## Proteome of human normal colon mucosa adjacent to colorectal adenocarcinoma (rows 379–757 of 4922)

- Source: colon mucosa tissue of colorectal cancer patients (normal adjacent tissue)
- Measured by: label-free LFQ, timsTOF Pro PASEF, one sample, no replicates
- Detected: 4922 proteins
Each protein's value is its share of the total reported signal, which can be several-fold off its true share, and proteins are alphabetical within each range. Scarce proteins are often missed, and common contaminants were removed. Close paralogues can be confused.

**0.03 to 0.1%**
- ACADS Short-chain specific acyl-CoA dehydrogenase, mitochondrial [P16219]
- ACAT1 Acetyl-CoA acetyltransferase, mitochondrial [P24752]
- ADH1C Alcohol dehydrogenase 1C [P00326]
- AIFM1 Apoptosis-inducing factor 1, mitochondrial [O95831]
- AK2 Adenylate kinase 2, mitochondrial [P54819]
- AKR1C3 Aldo-keto reductase family 1 member C3 [P42330]
- ALDH1B1 Aldehyde dehydrogenase X, mitochondrial [P30837]
- ALDH9A1 4-trimethylaminobutyraldehyde dehydrogenase [P49189]
- ALDOC Fructose-bisphosphate aldolase C [P09972]
- ANP32A Acidic leucine-rich nuclear phosphoprotein 32 family member A [P39687]
- ANXA7 Annexin A7 [P20073]
- AP2B1 AP-2 complex subunit beta [P63010]
- APEX1 DNA repair nuclease/redox regulator APEX1 [P27695]
- ARF1/ARF3 ADP-ribosylation factor 1 [P84077]
- ARF4 ADP-ribosylation factor 4 [P18085]
- ARHGAP1 Rho GTPase-activating protein 1 [Q07960]
- ARHGDIB Rho GDP-dissociation inhibitor 2 [P52566]
- ARPC4 Actin-related protein 2/3 complex subunit 4 [P59998]
- ATIC Bifunctional purine biosynthesis protein ATIC [P31939]
- ATP5MG ATP synthase F(0) complex subunit g, mitochondrial [O75964]
- ATP5PB ATP synthase peripheral stalk subunit b, mitochondrial [P24539]
- BCAP31 B-cell receptor-associated protein 31 [P51572]
- BGN Biglycan [P21810]
- CAPN2 Calpain-2 catalytic subunit [P17655]
- CCT4 T-complex protein 1 subunit delta [P50991]
- CCT5 T-complex protein 1 subunit epsilon [P48643]
- CCT6A T-complex protein 1 subunit zeta [P40227]
- CFB Complement factor B [P00751]
- CKMT1A Creatine kinase U-type, mitochondrial [P12532]
- CLU Clusterin [P10909]
- CMBL Carboxymethylenebutenolidase homolog [Q96DG6]
- COL1A2 Collagen alpha-2(I) chain [P08123]
- CORO1A Coronin-1A [P31146]
- COX5A Cytochrome c oxidase subunit 5A, mitochondrial [P20674]
- COX5B Cytochrome c oxidase subunit 5B, mitochondrial [P10606]
- COX7A2 Cytochrome c oxidase subunit 7A2, mitochondrial [P14406]
- CPT2 Carnitine O-palmitoyltransferase 2, mitochondrial [P23786]
- CS Citrate synthase, mitochondrial [O75390]
- CTSS Cathepsin S [P25774]
- CYC1 Cytochrome c1, heme protein, mitochondrial [P08574]
- DARS1 Aspartate--tRNA ligase, cytoplasmic [P14868]
- DBI Acyl-CoA-binding protein [P07108]
- DCN Decorin [P07585]
- DDAH1 N(G),N(G)-dimethylarginine dimethylaminohydrolase 1 [O94760]
- DDB1 DNA damage-binding protein 1 [Q16531]
- DDX1 ATP-dependent RNA helicase DDX1 [Q92499]
- DECR1 2,4-dienoyl-CoA reductase [(3E)-enoyl-CoA-producing], mitochondrial [Q16698]
- DLST Dihydrolipoyllysine-residue succinyltransferase component of 2-oxoglutarate dehydrogenase complex, mitochondrial [P36957]
- DPYSL3 Dihydropyrimidinase-related protein 3 [Q14195]
- DSG2 Desmoglein-2 [Q14126]
- ECH1 Delta(3,5)-Delta(2,4)-dienoyl-CoA isomerase, mitochondrial [Q13011]
- ECHS1 Enoyl-CoA hydratase, mitochondrial [P30084]
- EHD2 EH domain-containing protein 2 [Q9NZN4]
- EIF3A Eukaryotic translation initiation factor 3 subunit A [Q14152]
- EIF3B Eukaryotic translation initiation factor 3 subunit B [P55884]
- EIF3L Eukaryotic translation initiation factor 3 subunit L [Q9Y262]
- ERAP1 Endoplasmic reticulum aminopeptidase 1 [Q9NZ08]
- ESD S-formylglutathione hydrolase [P10768]
- EZR Ezrin [P15311]
- F2 Prothrombin [P00734]
- FAM3D Protein FAM3D [Q96BQ1]
- FBLN1 Fibulin-1 [P23142]
- GCN1 Stalled ribosome sensor GCN1 [Q92616]
- GOT1 Aspartate aminotransferase, cytoplasmic [P17174]
- GPX1 Glutathione peroxidase 1 [P07203]
- GSR Glutathione reductase, mitochondrial [P00390]
- GSTK1 Glutathione S-transferase kappa 1 [Q9Y2Q3]
- HADH Hydroxyacyl-coenzyme A dehydrogenase, mitochondrial [Q16836]
- HADHB Trifunctional enzyme subunit beta, mitochondrial [P55084]
- HK1 Hexokinase-1 [P19367]
- HLA-A HLA class I histocompatibility antigen, A alpha chain [P04439]
- HLA-C HLA class I histocompatibility antigen, C alpha chain [P10321]
- HNRNPC/HNRNPCL4/HNRNPCL1/… Heterogeneous nuclear ribonucleoproteins C1/C2 [P07910]
- HNRNPUL2 Heterogeneous nuclear ribonucleoprotein U-like protein 2 [Q1KMD3]
- HSD11B2 11-beta-hydroxysteroid dehydrogenase type 2 [P80365]
- IGHG3 Immunoglobulin heavy constant gamma 3 [P01860]
- ILF2 Interleukin enhancer-binding factor 2 [Q12905]
- ILK Scaffold protein ILK [Q13418]
- ITGA6 Integrin alpha-6 [P23229]
- ITGB4 Integrin beta-4 [P16144]
- ITIH1 Inter-alpha-trypsin inhibitor heavy chain H1 [P19827]
- ITIH2 Inter-alpha-trypsin inhibitor heavy chain H2 [P19823]
- KCTD12 BTB/POZ domain-containing protein KCTD12 [Q96CX2]
- KHSRP Far upstream element-binding protein 2 [Q92945]
- KIF5B Kinesin-1 heavy chain [P33176]
- KNG1 Kininogen-1 [P01042]
- KTN1 Kinectin [Q86UP2]
- LAMB1 Laminin subunit beta-1 [P07942]
- LAMB2 Laminin subunit beta-2 [P55268]
- LMNB2 Lamin-B2 [Q03252]
- LRBA Lipopolysaccharide-responsive and beige-like anchor protein [P50851]
- LRRC59 Leucine-rich repeat-containing protein 59 [Q96AG4]
- MACROH2A1 Core histone macro-H2A.1 [O75367]
- MAPK1 Mitogen-activated protein kinase 1 [P28482]
- MATR3 Matrin-3 [P43243]
- MYOF Myoferlin [Q9NZM1]
- NAMPT Nicotinamide phosphoribosyltransferase [P43490]
- NARS1 Asparagine--tRNA ligase, cytoplasmic [O43776]
- NDUFS3 NADH dehydrogenase [ubiquinone] iron-sulfur protein 3, mitochondrial [O75489]
- NDUFV1 NADH dehydrogenase [ubiquinone] flavoprotein 1, mitochondrial [P49821]
- NMES1 Normal mucosa of esophagus-specific gene 1 protein [Q9C002]
- NUP93 Nuclear pore complex protein Nup93 [Q8N1F7]
- PABPC1 Polyadenylate-binding protein 1 [P11940]
- PADI2 Protein-arginine deiminase type-2 [Q9Y2J8]
- PAPSS2 Bifunctional 3'-phosphoadenosine 5'-phosphosulfate synthase 2 [O95340]
- PARK7 Parkinson disease protein 7 [Q99497]
- PCK2 Phosphoenolpyruvate carboxykinase [GTP], mitochondrial [Q16822]
- PDCD4 Programmed cell death protein 4 [Q53EL6]
- PDHB Pyruvate dehydrogenase E1 component subunit beta, mitochondrial [P11177]
- PFKL ATP-dependent 6-phosphofructokinase, liver type [P17858]
- PFKP ATP-dependent 6-phosphofructokinase, platelet type [Q01813]
- PGD 6-phosphogluconate dehydrogenase, decarboxylating [P52209]
- PLG Plasminogen [P00747]
- PLS1 Plastin-1 [Q14651]
- PNP Purine nucleoside phosphorylase [P00491]
- PPA2 Inorganic pyrophosphatase 2, mitochondrial [Q9H2U2]
- PPP2R1A Serine/threonine-protein phosphatase 2A 65 kDa regulatory subunit A alpha isoform [P30153]
- PRDX2 Peroxiredoxin-2 [P32119]
- PREP Prolyl endopeptidase [P48147]
- PRPF8 Pre-mRNA-processing-splicing factor 8 [Q6P2Q9]
- PSMA1 Proteasome subunit alpha type-1 [P25786]
- PSMA6 Proteasome subunit alpha type-6 [P60900]
- PSME2 Proteasome activator complex subunit 2 [Q9UL46]
- PTBP1 Polypyrimidine tract-binding protein 1 [P26599]
- PTGES3 Prostaglandin E synthase 3 [Q15185]
- QARS1 Glutamine--tRNA ligase [P47897]
- RAB14 Ras-related protein Rab-14 [P61106]
- RAB5C Ras-related protein Rab-5C [P51148]
- RAB6A/RAB6B Ras-related protein Rab-6A [P20340]
- RAC2 Ras-related C3 botulinum toxin substrate 2 [P15153]
- RAP1B/RAP1BL Ras-related protein Rap-1b [P61224]
- RHOA Transforming protein RhoA [P61586]
- RNPEP Aminopeptidase B [Q9H4A4]
- RPL10A Large ribosomal subunit protein uL1 [P62906]
- RPL18A Large ribosomal subunit protein eL20 [Q02543]
- RPL4 Large ribosomal subunit protein uL4 [P36578]
- RPL7 Large ribosomal subunit protein uL30 [P18124]
- RPS2 Small ribosomal subunit protein uS5 [P15880]
- RPS20 Small ribosomal subunit protein uS10 [P60866]
- RPS3A Small ribosomal subunit protein eS1 [P61247]
- RPS5 Small ribosomal subunit protein uS7 [P46782]
- RPS9 Small ribosomal subunit protein uS4 [P46781]
- RTCB RNA-splicing ligase RtcB homolog [Q9Y3I0]
- RTN4 Reticulon-4 [Q9NQC3]
- S100A4 Protein S100-A4 [P26447]
- SARS1 Serine--tRNA ligase, cytoplasmic [P49591]
- SEPTIN11 Septin-11 [Q9NVA2]
- SEPTIN9 Septin-9 [Q9UHD8]
- SERPINB6 Serpin B6 [P35237]
- SERPING1 Plasma protease C1 inhibitor [P05155]
- SERPINH1 Serpin H1 [P50454]
- SH3BGRL Adapter SH3BGRL [O75368]
- SH3BGRL3 SH3 domain-binding glutamic acid-rich-like protein 3 [Q9H299]
- SLC12A2 Solute carrier family 12 member 2 [P55011]
- SLC25A24 Mitochondrial adenyl nucleotide antiporter SLC25A24 [Q6NUK1]
- SNRNP200 U5 small nuclear ribonucleoprotein 200 kDa helicase [O75643]
- SOD2 Superoxide dismutase [Mn], mitochondrial [P04179]
- SSB Lupus La protein [P05455]
- STIP1 Stress-induced-phosphoprotein 1 [P31948]
- SUCLG1 Succinate--CoA ligase [ADP/GDP-forming] subunit alpha, mitochondrial [P53597]
- SULT1A4/SULT1A3 Sulfotransferase 1A4 [P0DMN0]
- SULT1B1 Sulfotransferase 1B1 [O43704]
- SYNCRIP Heterogeneous nuclear ribonucleoprotein Q [O60506]
- TCP1 T-complex protein 1 subunit alpha [P17987]
- TGM2 Protein-glutamine gamma-glutamyltransferase 2 [P21980]
- TM9SF2 Transmembrane 9 superfamily member 2 [Q99805]
- TMT1A Thiol S-methyltransferase TMT1A [Q9H8H3]
- TNXB Tenascin-X [P22105]
- TPM3 Tropomyosin alpha-3 chain [P06753]
- TPP1 Tripeptidyl-peptidase 1 [O14773]
- TPR Nucleoprotein TPR [P12270]
- TRIM25 E3 ubiquitin/ISG15 ligase TRIM25 [Q14258]
- TRIM28 Transcription intermediary factor 1-beta [Q13263]
- TUBA1A/TUBA3D/TUBA3C/… Tubulin alpha-1A chain [Q71U36]
- UGGT1 UDP-glucose:glycoprotein glucosyltransferase 1 [Q9NYU2]
- UGT2B17/UGT2B15 UDP-glucuronosyltransferase 2B17 [O75795]
- UQCRFS1/UQCRFS1P1 Cytochrome b-c1 complex subunit Rieske, mitochondrial [P47985]
- VAPA Vesicle-associated membrane protein-associated protein A [Q9P0L0]
- VAT1 Synaptic vesicle membrane protein VAT-1 homolog [Q99536]
- VDAC3 Non-selective voltage-gated ion channel VDAC3 [Q9Y277]
- VTN Vitronectin [P04004]
- YARS1 Tyrosine--tRNA ligase, cytoplasmic [P54577]
- YBX1 Y-box-binding protein 1 [P67809]
- YWHAH 14-3-3 protein eta [Q04917]
- ZW10 Centromere/kinetochore protein zw10 homolog [O43264]

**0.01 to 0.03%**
- AARS1 Alanine--tRNA ligase, cytoplasmic [P49588]
- ABHD14B Putative protein-lysine deacylase ABHD14B [Q96IU4]
- ACLY ATP-citrate synthase [P53396]
- ACO1 Cytoplasmic aconitate hydratase [P21399]
- ACSL5 Long-chain-fatty-acid--CoA ligase 5 [Q9ULC5]
- AHCYL1 S-adenosylhomocysteine hydrolase-like protein 1 [O43865]
- AK3 GTP:AMP phosphotransferase AK3, mitochondrial [Q9UIJ7]
- AKAP12 A-kinase anchor protein 12 [Q02952]
- AKR1B1 Aldo-keto reductase family 1 member B1 [P15121]
- AKR7A2 Aflatoxin B1 aldehyde reductase member 2 [O43488]
- AKR7A3 Aldo-keto reductase family 7 member A3 [O95154]
- ALDH18A1 Delta-1-pyrroline-5-carboxylate synthase [P54886]
- ALDH3A2 Aldehyde dehydrogenase family 3 member A2 [P51648]
- ALDH6A1 Methylmalonate-semialdehyde/malonate-semialdehyde dehydrogenase [acylating], mitochondrial [Q02252]
- ALDH7A1 Alpha-aminoadipic semialdehyde dehydrogenase [P49419]
- AOC1 Diamine oxidase [copper-containing] [P19801]
- AP2A1 AP-2 complex subunit alpha-1 [O95782]
- APOBR Apolipoprotein B receptor [Q0VD83]
- ARPC1B Actin-related protein 2/3 complex subunit 1B [O15143]
- ASAH1 Acid ceramidase [Q13510]
- ASL Argininosuccinate lyase [P04424]
- ASS1 Argininosuccinate synthase [P00966]
- ATP2A3 Sarcoplasmic/endoplasmic reticulum calcium ATPase 3 [Q93084]
- ATP5PD ATP synthase peripheral stalk subunit d, mitochondrial [O75947]
- B2M Beta-2-microglobulin [P61769]
- BDH1 D-beta-hydroxybutyrate dehydrogenase, mitochondrial [Q02338]
- C4BPA C4b-binding protein alpha chain [P04003]
- CAPG Macrophage-capping protein [P40121]
- CAPNS1 Calpain small subunit 1 [P04632]
- CCAR2 Cell cycle and apoptosis regulator protein 2 [Q8N163]
- CD81 CD81 antigen [P60033]
- CDC42 Cell division control protein 42 homolog [P60953]
- CDH1 Cadherin-1 [P12830]
- CMA1 Chymase [P23946]
- COL12A1 Collagen alpha-1(XII) chain [Q99715]
- COL18A1 Collagen alpha-1(XVIII) chain [P39060]
- CORO1B Coronin-1B [Q9BR76]
- CPNE3 Copine-3 [O75131]
- CSE1L Exportin-2 [P55060]
- CTSZ Cathepsin Z [Q9UBR2]
- CYFIP1 Cytoplasmic FMR1-interacting protein 1 [Q7L576]
- DBNL Drebrin-like protein [Q9UJU6]
- DCTN1 Dynactin subunit 1 [Q14203]
- DDAH2 Putative hydrolase DDAH2 [O95865]
- DDX3X/DDX3Y ATP-dependent RNA helicase DDX3X [O00571]
- DHX15 ATP-dependent RNA helicase DHX15 [O43143]
- DLAT Dihydrolipoyllysine-residue acetyltransferase component of pyruvate dehydrogenase complex, mitochondrial [P10515]
- DPP3 Dipeptidyl peptidase 3 [Q9NY33]
- ECI1 Enoyl-CoA delta isomerase 1, mitochondrial [P42126]
- EEA1 Early endosome antigen 1 [Q15075]
- EEF1B2 Elongation factor 1-beta [P24534]
- EHD1 EH domain-containing protein 1 [Q9H4M9]
- EHD4 EH domain-containing protein 4 [Q9H223]
- EIF2S1 Eukaryotic translation initiation factor 2 subunit 1 [P05198]
- EIF2S3/EIF2S3B Eukaryotic translation initiation factor 2 subunit 3 [P41091]
- EIF3C/EIF3CL Eukaryotic translation initiation factor 3 subunit C [Q99613]
- EIF4A2 Eukaryotic initiation factor 4A-II [Q14240]
- EML4 Echinoderm microtubule-associated protein-like 4 [Q9HC35]
- EPHX1 Epoxide hydrolase 1 [P07099]
- EPHX2 Bifunctional epoxide hydrolase 2 [P34913]
- ERLIN2 Erlin-2 [O94905]
- ESYT1 Extended synaptotagmin-1 [Q9BSJ8]
- FAM120A Constitutive coactivator of PPAR-gamma-like protein 1 [Q9NZB2]
- FAM162A Protein FAM162A [Q96A26]
- FERMT2 Fermitin family homolog 2 [Q96AC1]
- FKBP1A Peptidyl-prolyl cis-trans isomerase FKBP1A [P62942]
- FKBP4 Peptidyl-prolyl cis-trans isomerase FKBP4 [Q02790]
- FTH1 Ferritin heavy chain [P02794]
- FUBP1 Far upstream element-binding protein 1 [Q96AE4]
- FUCA1 Tissue alpha-L-fucosidase [P04066]
- GATD3 Glutamine amidotransferase-like class 1 domain-containing protein 3, mitochondrial [P0DPI2]
- GDI1 Rab GDP dissociation inhibitor alpha [P31150]
- GLG1 Golgi apparatus protein 1 [Q92896]
- GOLGB1 Golgin subfamily B member 1 [Q14789]
- GPD2 Glycerol-3-phosphate dehydrogenase, mitochondrial [P43304]
- GPX2 Glutathione peroxidase 2 [P18283]
- GSTO1 Glutathione S-transferase omega-1 [P78417]
- H1-3/H1-4 Histone H1.3 [P16402]
- HDGF Hepatoma-derived growth factor [P51858]
- HEXB Beta-hexosaminidase subunit beta [P07686]
- HINT1 Adenosine 5'-monophosphoramidase HINT1 [P49773]
- HK2 Hexokinase-2 [P52789]
- HLA-DRA HLA class II histocompatibility antigen, DR alpha chain [P01903]
- HNRNPD Heterogeneous nuclear ribonucleoprotein D0 [Q14103]
- HNRNPF Heterogeneous nuclear ribonucleoprotein F [P52597]
- HSD17B11 Estradiol 17-beta-dehydrogenase 11 [Q8NBQ5]
- HSD17B12 Very-long-chain 3-oxoacyl-CoA reductase [Q53GQ0]
- HUWE1 E3 ubiquitin-protein ligase HUWE1 [Q7Z6Z7]
- IARS2 Isoleucine--tRNA ligase, mitochondrial [Q9NSE4]
- IDH3A Isocitrate dehydrogenase [NAD] subunit alpha, mitochondrial [P50213]
- IGKV2-29/IGKV2D-29 Immunoglobulin kappa variable 2-29 [A2NJV5]
- KARS1 Lysine--tRNA ligase [Q15046]
- LAMA4 Laminin subunit alpha-4 [Q16363]
- LARS1 Leucine--tRNA ligase, cytoplasmic [Q9P2J5]
- LASP1 LIM and SH3 domain protein 1 [Q14847]
- LETM1 Mitochondrial proton/calcium exchanger protein [O95202]
- LGALS3BP Galectin-3-binding protein [Q08380]
- LIMA1 LIM domain and actin-binding protein 1 [Q9UHB6]
- LMAN2 Vesicular integral-membrane protein VIP36 [Q12907]
- LRP1 Prolow-density lipoprotein receptor-related protein 1 [Q07954]
- LTBP4 Latent-transforming growth factor beta-binding protein 4 [Q8N2S1]
- MARS1 Methionine--tRNA ligase, cytoplasmic [P56192]
- ME2 NAD-dependent malic enzyme, mitochondrial [P23368]
- MGST1 Microsomal glutathione S-transferase 1 [P10620]
- MGST2 Microsomal glutathione S-transferase 2 [Q99735]
- MGST3 Glutathione S-transferase 3, mitochondrial [O14880]
- MPST 3-mercaptopyruvate sulfurtransferase [P25325]
- MT1E Metallothionein-1E [P04732]
- MTCH2 Mitochondrial carrier homolog 2 [Q9Y6C9]
- MYL12A/MYL12B Myosin regulatory light chain 12A [P19105]
- NAGK N-acetyl-D-glucosamine kinase [Q9UJ70]
- NAPA Alpha-soluble NSF attachment protein [P54920]
- NDRG1 Protein NDRG1 [Q92597]
- NDUFA8 NADH dehydrogenase [ubiquinone] 1 alpha subcomplex subunit 8 [P51970]
- NDUFA9 NADH dehydrogenase [ubiquinone] 1 alpha subcomplex subunit 9, mitochondrial [Q16795]
- NDUFS2 NADH dehydrogenase [ubiquinone] iron-sulfur protein 2, mitochondrial [O75306]
- NDUFV2 NADH dehydrogenase [ubiquinone] flavoprotein 2, mitochondrial [P19404]
- NIBAN2 Protein Niban 2 [Q96TA1]
- NID1 Nidogen-1 [P14543]
- NSF Vesicle-fusing ATPase [P46459]
- NUCB1 Nucleobindin-1 [Q02818]
- PAFAH1B1 Platelet-activating factor acetylhydrolase IB subunit beta [P43034]
- PAICS Bifunctional phosphoribosylaminoimidazole carboxylase/phosphoribosylaminoimidazole succinocarboxamide synthetase [P22234]
- PARP1 Poly [ADP-ribose] polymerase 1 [P09874]
- PCBP2 Poly(rC)-binding protein 2 [Q15366]
- PCCA Propionyl-CoA carboxylase alpha chain, mitochondrial [P05165]
- PCCB Propionyl-CoA carboxylase beta chain, mitochondrial [P05166]
- PDHA1 Pyruvate dehydrogenase E1 component subunit alpha, somatic form, mitochondrial [P08559]
- PGLS 6-phosphogluconolactonase [O95336]
- PGM2 Phosphopentomutase [Q96G03]
- PGM5 Phosphoglucomutase-like protein 5 [Q15124]
- PKP2 Plakophilin-2 [Q99959]
- PRKAR2A cAMP-dependent protein kinase type II-alpha regulatory subunit [P13861]
- PRPF3 U4/U6 small nuclear ribonucleoprotein Prp3 [O43395]
- PRPH Peripherin [P41219]
- PSMA5 Proteasome subunit alpha type-5 [P28066]
- PSMD1 26S proteasome non-ATPase regulatory subunit 1 [Q99460]
- PSMD11 26S proteasome non-ATPase regulatory subunit 11 [O00231]
- PTPRC Receptor-type tyrosine-protein phosphatase C [P08575]
- QSOX1 Sulfhydryl oxidase 1 [O00391]
- RAD23B UV excision repair protein RAD23 homolog B [P54727]
- RBMX/RBMXL1/RBMXL2 RNA-binding motif protein, X chromosome [P38159]
- RIGI Antiviral innate immune response receptor RIG-I [O95786]
- RNASE3 Eosinophil cationic protein [P12724]
- RPL11 Large ribosomal subunit protein uL5 [P62913]
- RPL14 Large ribosomal subunit protein eL14 [P50914]
- RPL3 Large ribosomal subunit protein uL3 [P39023]
- RPL30 Large ribosomal subunit protein eL30 [P62888]
- RPL32 Large ribosomal subunit protein eL32 [P62910]
- RPL7A Large ribosomal subunit protein eL8 [P62424]
- RUVBL1 RuvB-like 1 [Q9Y265]
- RUVBL2 RuvB-like 2 [Q9Y230]
- S100A6 Protein S100-A6 [P06703]
- S100A8 Protein S100-A8 [P05109]
- S100A9 Protein S100-A9 [P06702]
- SCP2 Sterol carrier protein 2 [P22307]
- SDHB Succinate dehydrogenase [ubiquinone] iron-sulfur subunit, mitochondrial [P21912]
- SEC22B Vesicle-trafficking protein SEC22b [O75396]
- SEC23B Protein transport protein Sec23B [Q15437]
- SEC31A Protein transport protein Sec31A [O94979]
- SEPTIN2 Septin-2 [Q15019]
- SF3B3 Splicing factor 3B subunit 3 [Q15393]
- SFN 14-3-3 protein sigma [P31947]
- SIAE Sialate O-acetylesterase [Q9HAT2]
- SLC25A11 Mitochondrial 2-oxoglutarate/malate carrier protein [Q02978]
- SNRPD2 Small nuclear ribonucleoprotein Sm D2 [P62316]
- SRSF1 Serine/arginine-rich splicing factor 1 [Q07955]
- SRSF7 Serine/arginine-rich splicing factor 7 [Q16629]
- SSR4 Translocon-associated protein subunit delta [P51571]
- ST13/ST13P4 Hsc70-interacting protein [P50502]
- STAT1 Signal transducer and activator of transcription 1-alpha/beta [P42224]
- STOML2 Stomatin-like protein 2, mitochondrial [Q9UJZ1]
- STRAP Serine-threonine kinase receptor-associated protein [Q9Y3F4]
- STT3A Dolichyl-diphosphooligosaccharide--protein glycosyltransferase subunit STT3A [P46977]
- TECR Very-long-chain enoyl-CoA reductase [Q9NZ01]
- TFF3 Trefoil factor 3 [Q07654]
- TMED10 Transmembrane emp24 domain-containing protein 10 [P49755]
- TNC Tenascin [P24821]
- TNS1 Tensin-1 [Q9HBL0]
- TOMM70 Mitochondrial import receptor subunit TOM70 [O94826]
- TPP2 Tripeptidyl-peptidase 2 [P29144]
- TSN Translin [Q15631]
- TTR Transthyretin [P02766]
- TUFT1 Tuftelin [Q9NNX1]
- U2AF2 Splicing factor U2AF 65 kDa subunit [P26368]
- UBE2N Ubiquitin-conjugating enzyme E2 N [P61088]
- USP14 Ubiquitin carboxyl-terminal hydrolase 14 [P54578]
- USP5 Ubiquitin carboxyl-terminal hydrolase 5 [P45974]
- USP7 Ubiquitin carboxyl-terminal hydrolase 7 [Q93009]
- VARS1 Valine--tRNA ligase [P26640]
- VPS26A Vacuolar protein sorting-associated protein 26A [O75436]
- VWF von Willebrand factor [P04275]
- XPO1 Exportin-1 [O14980]
- YWHAG 14-3-3 protein gamma [P61981]